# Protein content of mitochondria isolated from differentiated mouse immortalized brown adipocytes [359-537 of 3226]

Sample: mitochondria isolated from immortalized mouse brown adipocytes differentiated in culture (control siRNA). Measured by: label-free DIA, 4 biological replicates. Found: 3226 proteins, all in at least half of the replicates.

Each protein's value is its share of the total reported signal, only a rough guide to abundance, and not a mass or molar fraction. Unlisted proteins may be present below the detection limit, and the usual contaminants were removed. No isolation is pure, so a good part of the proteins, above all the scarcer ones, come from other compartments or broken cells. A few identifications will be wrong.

359. Hsp90ab1 – Heat shock protein HSP 90-beta; 510 ppm, usual location: cytoplasm and melanosome
360. Dnajc19 – Mitochondrial import inner membrane translocase subunit TIM14; 510 ppm, usual location: mitochondrion
361. Pnpt1 – Polyribonucleotide nucleotidyltransferase 1, mitochondrial; 500 ppm, usual location: cytoplasm and mitochondrion
362. Mccc1 – Methylcrotonoyl-CoA carboxylase subunit alpha, mitochondrial; 500 ppm, usual location: mitochondrion
363. Cat – Catalase; 500 ppm, usual location: peroxisome
364. Dhodh – Dihydroorotate dehydrogenase (quinone), mitochondrial; 500 ppm, usual location: mitochondrion
365. Nme2 – Nucleoside diphosphate kinase B; 500 ppm, usual location: cytoplasm and cell projection
366. Lap3 – Cytosol aminopeptidase; 500 ppm, usual location: cytoplasm
367. Adam10 – Disintegrin and metalloproteinase domain-containing protein 10; 500 ppm, usual location: cell membrane and Golgi
368. Hsdl2 – Hydroxysteroid dehydrogenase-like protein 2; 500 ppm, usual location: peroxisome and mitochondrion
369. Atp1a2 – Sodium/potassium-transporting ATPase subunit alpha-2; 500 ppm, usual location: membrane and cell membrane
370. Tmed10 – Transmembrane emp24 domain-containing protein 10; 500 ppm, usual location: endoplasmic reticulum and Golgi
371. Rtcb – RNA-splicing ligase RtcB homolog; 490 ppm, usual location: nucleus and cytoplasm
372. Pdia6 – Protein disulfide-isomerase A6; 490 ppm, usual location: endoplasmic reticulum and cell membrane
373. Ckap4 – Cytoskeleton-associated protein 4; 490 ppm, usual location: endoplasmic reticulum and cell membrane
374. Ncl – Nucleolin; 490 ppm, usual location: nucleus and nucleolus
375. Ero1a – ERO1-like protein alpha; 490 ppm, usual location: endoplasmic reticulum and Golgi
376. Eif2a – Eukaryotic translation initiation factor 2A; 480 ppm
377. Mrps6 – Small ribosomal subunit protein bS6m; 480 ppm, usual location: mitochondrion
378. Septin7 – Septin-7; 480 ppm, usual location: cytoplasm and chromosome
379. Txndc12 – Thioredoxin domain-containing protein 12; 480 ppm, usual location: endoplasmic reticulum
380. Mrps28 – Small ribosomal subunit protein bS1m; 480 ppm, usual location: mitochondrion
381. Slc16a1 – Monocarboxylate transporter 1; 480 ppm, usual location: cell membrane and basolateral cell membrane
382. Sec22b – Vesicle-trafficking protein SEC22b; 480 ppm, usual location: endoplasmic reticulum and Golgi
383. Bcl2l13 – Bcl-2-like protein 13; 470 ppm, usual location: mitochondrion
384. Ndufa2 – NADH dehydrogenase [ubiquinone] 1 alpha subcomplex subunit 2; 470 ppm, usual location: mitochondrion
385. Stom – Stomatin; 470 ppm, usual location: cell membrane and cytoplasm
386. Sptbn1 – Spectrin beta chain, non-erythrocytic 1; 470 ppm, usual location: cytoplasm and cytoskeleton
387. Mrps27 – Small ribosomal subunit protein mS27; 470 ppm, usual location: cytoplasm and mitochondrion
388. Gm2a – Ganglioside GM2 activator; 470 ppm, usual location: lysosome
389. Hspa8 – Heat shock cognate 71 kDa protein; 470 ppm, usual location: cytoplasm and melanosome
390. Apool – MICOS complex subunit Mic27; 460 ppm, usual location: mitochondrion
391. Letmd1 – LETM1 domain-containing protein 1; 460 ppm, usual location: mitochondrion and nucleus
392. Vcp – Transitional endoplasmic reticulum ATPase; 460 ppm, usual location: cytoplasm and cytosol
393. Ppif – Peptidyl-prolyl cis-trans isomerase F, mitochondrial; 460 ppm, usual location: mitochondrion
394. Tmco1 – Calcium load-activated calcium channel; 460 ppm, usual location: endoplasmic reticulum and Golgi
395. Acot9 – Acyl-coenzyme A thioesterase 9, mitochondrial; 460 ppm, usual location: mitochondrion
396. Rps6 – Small ribosomal subunit protein eS6; 460 ppm, usual location: cytoplasm and nucleus
397. Mrps15 – Small ribosomal subunit protein uS15m; 450 ppm, usual location: mitochondrion
398. Rps5 – Small ribosomal subunit protein uS7; 450 ppm, usual location: cytoplasm and nucleus
399. Poldip2 – Polymerase delta-interacting protein 2; 450 ppm, usual location: mitochondrion and nucleus
400. Cct4 – T-complex protein 1 subunit delta; 450 ppm, usual location: cytoplasm and melanosome
401. Stoml2 – Stomatin-like protein 2, mitochondrial; 450 ppm, usual location: cell membrane and mitochondrion
402. Mrpl37 – Large ribosomal subunit protein mL37; 440 ppm, usual location: mitochondrion
403. Atp2a2 – Sarcoplasmic/endoplasmic reticulum calcium ATPase 2; 440 ppm, usual location: endoplasmic reticulum and sarcoplasmic reticulum membrane
404. Ppa2 – Inorganic pyrophosphatase 2, mitochondrial; 440 ppm, usual location: mitochondrion
405. Vapa – Vesicle-associated membrane protein-associated protein A; 440 ppm, usual location: endoplasmic reticulum and cell membrane
406. Slc25a42 – Mitochondrial coenzyme A transporter SLC25A42; 440 ppm, usual location: mitochondrion
407. Micos10 – MICOS complex subunit Mic10; 440 ppm, usual location: mitochondrion
408. Serhl – Serine hydrolase-like protein; 440 ppm, usual location: cytoplasm and perinuclear region
409. Pdia4 – Protein disulfide-isomerase A4; 440 ppm, usual location: endoplasmic reticulum and melanosome
410. Ctsa – Lysosomal protective protein; 440 ppm, usual location: lysosome
411. Mrps23 – Small ribosomal subunit protein mS23; 430 ppm, usual location: mitochondrion
412. Hsd17b8 – (3R)-3-hydroxyacyl-CoA dehydrogenase; 430 ppm, usual location: mitochondrion
413. Lman2 – Vesicular integral-membrane protein VIP36; 430 ppm, usual location: Golgi
414. Htra2 – Serine protease HTRA2, mitochondrial; 430 ppm, usual location: mitochondrion
415. Rpl29 – Large ribosomal subunit protein eL29; 430 ppm, usual location: cytoplasm
416. Acadsb – Short/branched chain specific acyl-CoA dehydrogenase, mitochondrial; 430 ppm, usual location: mitochondrion
417. Stt3a – Dolichyl-diphosphooligosaccharide--protein glycosyltransferase subunit STT3A; 420 ppm, usual location: endoplasmic reticulum
418. Acad8 – Isobutyryl-CoA dehydrogenase, mitochondrial; 420 ppm, usual location: mitochondrion
419. Pdss1 – All trans-polyprenyl-diphosphate synthase PDSS1; 420 ppm, usual location: mitochondrion
420. Mrps25 – Small ribosomal subunit protein mS25; 420 ppm, usual location: mitochondrion
421. Agpat3 – 1-acyl-sn-glycerol-3-phosphate acyltransferase gamma; 420 ppm, usual location: endoplasmic reticulum and nucleus
422. Plin1 – Perilipin-1; 420 ppm, usual location: endoplasmic reticulum and lipid droplet
423. B2m – Beta-2-microglobulin; 420 ppm, usual location: secreted
424. Ech1 – Delta(3,5)-Delta(2,4)-dienoyl-CoA isomerase, mitochondrial; 420 ppm, usual location: mitochondrion and peroxisome
425. Bcap31 – B-cell receptor-associated protein 31; 420 ppm, usual location: endoplasmic reticulum
426. Rras – Ras-related protein R-Ras; 410 ppm, usual location: cell membrane
427. Gpd1 – Glycerol-3-phosphate dehydrogenase [NAD(+)], cytoplasmic; 410 ppm, usual location: cytoplasm
428. Ndufa5 – NADH dehydrogenase [ubiquinone] 1 alpha subcomplex subunit 5; 410 ppm, usual location: mitochondrion
429. Anxa6 – Annexin A6; 410 ppm, usual location: cytoplasm and melanosome
430. Npc2 – NPC intracellular cholesterol transporter 2; 410 ppm, usual location: secreted and endoplasmic reticulum
431. Sod1 – Superoxide dismutase [Cu-Zn]; 410 ppm, usual location: cytoplasm and nucleus
432. Surf4 – Surfeit locus protein 4; 410 ppm, usual location: endoplasmic reticulum and Golgi
433. Hspg2 – Basement membrane-specific heparan sulfate proteoglycan core protein; 410 ppm, usual location: secreted and extracellular space
434. Agpat2 – 1-acyl-sn-glycerol-3-phosphate acyltransferase beta; 410 ppm, usual location: endoplasmic reticulum
435. H2-Q1 – Histocompatibility 2, Q region locus 1; 400 ppm
436. Rpl24 – Large ribosomal subunit protein eL24; 400 ppm, usual location: cytoplasm
437. Cct2 – T-complex protein 1 subunit beta; 400 ppm, usual location: cytoplasm
438. Auh – Methylglutaconyl-CoA hydratase, mitochondrial; 400 ppm, usual location: mitochondrion
439. Alpl – Alkaline phosphatase, tissue-nonspecific isozyme; 400 ppm, usual location: cell membrane and extracellular vesicle membrane
440. Prkcsh – Glucosidase 2 subunit beta; 400 ppm, usual location: endoplasmic reticulum
441. Mrpl23 – Large ribosomal subunit protein uL23m; 400 ppm, usual location: mitochondrion
442. Pdk1 – [Pyruvate dehydrogenase (acetyl-transferring)] kinase isozyme 1, mitochondrial; 400 ppm, usual location: mitochondrion
443. Fech – Ferrochelatase, mitochondrial; 400 ppm, usual location: mitochondrion
444. Ndufs8 – NADH dehydrogenase [ubiquinone] iron-sulfur protein 8, mitochondrial; 390 ppm, usual location: mitochondrion
445. Cyb5b – Cytochrome b5 type B; 390 ppm, usual location: mitochondrion
446. Col1a1 – Collagen alpha-1(I) chain; 390 ppm, usual location: secreted and extracellular space
447. Parp1 – Poly [ADP-ribose] polymerase 1; 390 ppm, usual location: chromosome and nucleus
448. Srsf3 – Serine/arginine-rich splicing factor 3; 390 ppm, usual location: nucleus and cytoplasm
449. Mrpl38 – Large ribosomal subunit protein mL38; 390 ppm, usual location: mitochondrion
450. Prdx4 – Peroxiredoxin-4; 390 ppm, usual location: cytoplasm and endoplasmic reticulum
451. Dnajb12 – DnaJ homolog subfamily B member 12; 390 ppm, usual location: endoplasmic reticulum and nucleus
452. Ephx1 – Epoxide hydrolase 1; 390 ppm, usual location: microsome membrane and endoplasmic reticulum
453. Heatr1 – HEAT repeat-containing protein 1; 390 ppm
454. Plec – Plectin; 390 ppm, usual location: cytoplasm and cytoskeleton
455. Rps28 – Small ribosomal subunit protein eS28; 390 ppm, usual location: cytoplasm and cytosol
456. Mrps34 – Small ribosomal subunit protein mS34; 380 ppm, usual location: mitochondrion
457. Rpl3 – Large ribosomal subunit protein uL3; 380 ppm, usual location: nucleus and nucleolus
458. Snd1 – Staphylococcal nuclease domain-containing protein 1; 380 ppm, usual location: cytoplasm and nucleus
459. Cct3 – T-complex protein 1 subunit gamma; 380 ppm, usual location: cytoplasm
460. Rhot1 – Mitochondrial Rho GTPase 1; 380 ppm, usual location: mitochondrion
461. Pgam5 – Serine/threonine-protein phosphatase PGAM5, mitochondrial; 380 ppm, usual location: mitochondrion
462. Mrpl17 – Large ribosomal subunit protein bL17m; 380 ppm, usual location: mitochondrion
463. Rab5c – Ras-related protein Rab-5C; 370 ppm, usual location: cell membrane and early endosome membrane
464. Ralb – Ras-related protein Ral-B; 370 ppm, usual location: cell membrane and midbody
465. Mccc2 – Methylcrotonoyl-CoA carboxylase beta chain, mitochondrial; 370 ppm, usual location: mitochondrion
466. Mrpl47 – Large ribosomal subunit protein uL29m; 370 ppm, usual location: mitochondrion
467. Ndufaf1 – Complex I intermediate-associated protein 30, mitochondrial; 370 ppm, usual location: mitochondrion
468. Rps19 – Small ribosomal subunit protein eS19; 370 ppm, usual location: cytoplasm and nucleus
469. Lars2 – Probable leucine--tRNA ligase, mitochondrial; 370 ppm, usual location: mitochondrion
470. Lgals3bp – Galectin-3-binding protein; 370 ppm, usual location: secreted and extracellular space
471. Srsf6 – Serine/arginine-rich splicing factor 6; 370 ppm, usual location: nucleus
472. Me2 – NAD-dependent malic enzyme, mitochondrial; 370 ppm, usual location: mitochondrion
473. Mmut – Methylmalonyl-CoA mutase, mitochondrial; 370 ppm, usual location: mitochondrion and cytoplasm
474. Chchd6 – MICOS complex subunit Mic25; 370 ppm, usual location: mitochondrion
475. Mtx2 – Metaxin-2; 370 ppm, usual location: mitochondrion
476. Fxr1 – RNA-binding protein FXR1; 370 ppm, usual location: cytoplasm and cytoplasmic ribonucleoprotein granule
477. Arl8b – ADP-ribosylation factor-like protein 8B; 370 ppm, usual location: late endosome membrane and lysosome
478. Lamp1 – Lysosome-associated membrane glycoprotein 1; 360 ppm, usual location: lysosome and endosome membrane
479. Cox7a1 – Cytochrome c oxidase subunit 7A1, mitochondrial; 360 ppm, usual location: mitochondrion
480. Itgb1 – Integrin beta-1; 360 ppm, usual location: cell membrane and cell projection
481. Plod2 – Procollagen-lysine,2-oxoglutarate 5-dioxygenase 2; 360 ppm, usual location: rough endoplasmic reticulum membrane
482. Rrbp1 – Ribosome-binding protein 1; 360 ppm, usual location: endoplasmic reticulum
483. Cox15 – Heme A synthase COX15; 360 ppm, usual location: mitochondrion
484. Mtnd1 – NADH-ubiquinone oxidoreductase chain 1; 360 ppm, usual location: mitochondrion
485. Hnrnpf – Heterogeneous nuclear ribonucleoprotein F; 360 ppm, usual location: nucleus and nucleoplasm
486. Aldh18a1 – Delta-1-pyrroline-5-carboxylate synthase; 360 ppm, usual location: mitochondrion
487. Acad10 – Acyl-CoA dehydrogenase family member 10; 360 ppm
488. Coq6 – Ubiquinone biosynthesis monooxygenase COQ6, mitochondrial; 350 ppm, usual location: mitochondrion and Golgi
489. Clpx – ATP-dependent clpX-like chaperone, mitochondrial; 350 ppm, usual location: mitochondrion
490. Mrpl15 – Large ribosomal subunit protein uL15m; 350 ppm, usual location: mitochondrion
491. Ppm1l – Protein phosphatase 1L; 350 ppm, usual location: membrane
492. Ugt1a6 – UDP-glucuronosyltransferase 1A6; 350 ppm, usual location: microsome and endoplasmic reticulum
493. Agk – Acylglycerol kinase, mitochondrial; 350 ppm, usual location: mitochondrion
494. Rps17 – Small ribosomal subunit protein eS17; 350 ppm, usual location: cytoplasm and nucleus
495. Serbp1 – SERPINE1 mRNA-binding protein 1; 350 ppm, usual location: cytoplasm and nucleus
496. Mecr – Enoyl-[acyl-carrier-protein] reductase, mitochondrial; 350 ppm, usual location: mitochondrion
497. Sf3b2 – Splicing factor 3B subunit 2; 350 ppm, usual location: nucleus
498. Eno1 – Alpha-enolase; 350 ppm, usual location: cytoplasm and cell membrane
499. Ndufs5 – NADH dehydrogenase [ubiquinone] iron-sulfur protein 5; 350 ppm, usual location: mitochondrion
500. Mgst3 – Glutathione S-transferase 3, mitochondrial; 350 ppm, usual location: mitochondrion
501. Gnas – Guanine nucleotide-binding protein G(s) subunit alpha isoforms XLas; 350 ppm, usual location: cell membrane and apical cell membrane
502. Rab7a – Ras-related protein Rab-7a; 350 ppm, usual location: cytoplasmic vesicle and phagosome membrane
503. Dcakd – Dephospho-CoA kinase domain-containing protein; 340 ppm
504. Marchf5 – E3 ubiquitin-protein ligase MARCHF5; 340 ppm, usual location: mitochondrion and endoplasmic reticulum
505. Cox18 – Cytochrome c oxidase assembly protein COX18, mitochondrial; 340 ppm, usual location: mitochondrion
506. Tmem126a – Transmembrane protein 126A; 340 ppm, usual location: mitochondrion
507. Septin2 – Septin-2; 340 ppm, usual location: cytoplasm and cytoskeleton
508. Pgrmc2 – Membrane-associated progesterone receptor component 2; 340 ppm, usual location: membrane and nucleus
509. Aqp7 – Aquaporin-7; 340 ppm, usual location: cell membrane and cytoplasmic vesicle membrane
510. P4ha1 – Prolyl 4-hydroxylase subunit alpha-1; 340 ppm, usual location: endoplasmic reticulum
511. Hnrnpk – Heterogeneous nuclear ribonucleoprotein K; 340 ppm, usual location: cytoplasm and nucleus
512. Tm9sf4 – Transmembrane 9 superfamily member 4; 340 ppm, usual location: membrane and Golgi
513. Dbi – Acyl-CoA-binding protein; 330 ppm, usual location: endoplasmic reticulum and Golgi
514. Hmgb2 – High mobility group protein B2; 330 ppm, usual location: nucleus and chromosome
515. Lyrm4 – LYR motif-containing protein 4; 330 ppm, usual location: mitochondrion and nucleus
516. Ghitm – Growth hormone-inducible transmembrane protein; 330 ppm, usual location: mitochondrion
517. Acsf3 – Malonate--CoA ligase ACSF3, mitochondrial; 330 ppm, usual location: mitochondrion
518. Hdlbp – Vigilin; 330 ppm, usual location: cytoplasm and nucleus
519. Col6a1 – Collagen alpha-1(VI) chain; 330 ppm, usual location: secreted and extracellular space
520. G3bp1 – Ras GTPase-activating protein-binding protein 1; 330 ppm, usual location: cytoplasm and cytosol
521. Csl – Citrate synthase; 330 ppm
522. Rps27 – Small ribosomal subunit protein eS27; 330 ppm, usual location: cytoplasm and nucleus
523. Mgst1 – Microsomal glutathione S-transferase 1; 330 ppm, usual location: endoplasmic reticulum and mitochondrion
524. Ddx3x – ATP-dependent RNA helicase DDX3X; 330 ppm, usual location: cell membrane and nucleus
525. Rab2a – Ras-related protein Rab-2A; 330 ppm, usual location: endoplasmic reticulum and melanosome
526. Slirp – SRA stem-loop-interacting RNA-binding protein, mitochondrial; 330 ppm, usual location: mitochondrion and nucleus
527. Ndufa7 – NADH dehydrogenase [ubiquinone] 1 alpha subcomplex subunit 7; 320 ppm, usual location: mitochondrion
528. Ndufb8 – NADH dehydrogenase [ubiquinone] 1 beta subcomplex subunit 8, mitochondrial; 320 ppm, usual location: mitochondrion
529. Mrpl39 – Large ribosomal subunit protein mL39; 320 ppm, usual location: mitochondrion
530. Copb2 – Coatomer subunit beta'; 320 ppm, usual location: cytoplasm and cytosol
531. Cisd2 – CDGSH iron-sulfur domain-containing protein 2; 320 ppm, usual location: endoplasmic reticulum and mitochondrion
532. H1-1 – Histone H1.1; 320 ppm, usual location: nucleus and chromosome
533. Hk1 – Hexokinase-1; 320 ppm, usual location: mitochondrion and cytoplasm
534. Rap1a – Ras-related protein Rap-1A; 320 ppm, usual location: cell membrane and cell junction
535. Hacd2 – Very-long-chain (3R)-3-hydroxyacyl-CoA dehydratase 2; 320 ppm, usual location: endoplasmic reticulum
536. Glg1 – Golgi apparatus protein 1; 320 ppm, usual location: cell membrane and Golgi
537. Hmgcl – Hydroxymethylglutaryl-CoA lyase, mitochondrial; 320 ppm, usual location: mitochondrion and peroxisome